# Escherichia coli hybA Hydrogenase-2 operon protein HybA

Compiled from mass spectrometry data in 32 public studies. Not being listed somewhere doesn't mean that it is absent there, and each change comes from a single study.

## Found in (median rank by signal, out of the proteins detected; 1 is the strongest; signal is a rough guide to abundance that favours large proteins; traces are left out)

* cultured cells [#900 of 2000 (25 studies, middle half 740 to 1200)]
* cultured cells (Escherichia coli with Eggerthella lenta) [#750 of 1300 (1 study)]
* cultured cells (Escherichia coli with Escherichia phage hildybeyeler) [#1300 of 2400 (1 study)]
* biofilm [#1700 of 2400 (1 study)]

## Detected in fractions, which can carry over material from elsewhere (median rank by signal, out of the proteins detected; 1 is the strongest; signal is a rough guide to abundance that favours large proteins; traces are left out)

* cultured cells, Tris/Triton X-100-soluble fraction [#89 of 820 (1 study)]
* cultured cells, Tris/SDS-soluble fraction [#140 of 650 (1 study)]
* cultured cells, insoluble fraction [#300 of 1900 (1 study)]
* cultured cells, inclusion bodies [#290 of 1100 (1 study)]
* cultured cells, membrane vesicles, gradient fraction 4 [#480 of 2000 (1 study)]
* cultured cells, membrane vesicles, gradient fraction 3 [#480 of 1600 (1 study)]
* cultured cells, membrane vesicles, gradient fraction 5 [#530 of 2000 (1 study)]

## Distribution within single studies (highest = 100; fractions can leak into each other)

* fractions of cultured cells: membrane vesicles, gradient fraction 4 100, membrane vesicles, gradient fraction 3 85, membrane vesicles, gradient fraction 5 85, membrane vesicles, gradient fraction 6 65, down to membrane vesicles 30
* fractions of cultured cells: Tris/Triton X-100-soluble fraction 100, Tris/SDS-soluble fraction 42

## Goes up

* nitroxoline-resistant mutant M10 vs wild type, in Escherichia coli ATCC 25922 grown to early stationary phase in Mueller-Hinton broth: 1.8× (n=4)
* tusA deletion vs wild type, in Escherichia coli BW25113 cells grown anaerobically in LB with nitrate: 7.1× (n=3)
* mnmA deletion vs wild type, in Escherichia coli BW25113 cells grown anaerobically in LB with nitrate: 3.1× (n=3)

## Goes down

* fur deletion vs wild type, anaerobic growth, in uropathogenic Escherichia coli CFT073 cells grown in MOPS glucose minimal medium: 22× (n=3)
* aerobic vs anaerobic growth, wild type, in uropathogenic Escherichia coli CFT073 cells grown in MOPS glucose minimal medium: 150× (n=3)
* fur deletion vs wild type, anaerobic growth, in Escherichia coli K-12 MG1655 cells grown in MOPS glucose minimal medium: 30× (n=3)
* 90 min outgrowth vs stationary phase (0 min), in Escherichia coli K-12 cells growing in LB: 25× (n=2)
* 5x rnpA49 amplification vs rnpA49 parent, both at 30 C, in Escherichia coli K-12 MG1655 cultures: 1.7× (n=2)
* recA deletion vs wild type, both treated with ciprofloxacin, in Escherichia coli ATCC 25922 cultures in LB medium: quantified only in wild type (n=6)
* 2,2'-dipyridyl (iron chelation) vs no chelator, in tusA deletion, in Escherichia coli BW25113 cells grown anaerobically in LB with nitrate: 47× (n=3)

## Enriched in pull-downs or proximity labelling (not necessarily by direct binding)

* RpoB-SPA pull-down vs untagged K12 mock pull-down, in anti-FLAG pull-downs from Escherichia coli K12 lysate with TEV elution: quantified only in RpoB bait (n=3, technical repeats)
* XP probe pull-down vs DMSO without probe, in avidin pull-downs from Escherichia coli K12 cells: 3.4× (n=4)

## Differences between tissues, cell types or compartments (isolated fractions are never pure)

* Tris/Triton X-100-soluble fraction vs Tris-soluble fraction, in Escherichia coli K-12 MG1655 cells grown in LB to early stationary phase: quantified only in Triton-soluble (n=3)
* Tris/SDS-soluble fraction vs Tris-soluble fraction, in Escherichia coli K-12 MG1655 cells grown in LB to early stationary phase: quantified only in SDS-soluble (n=3)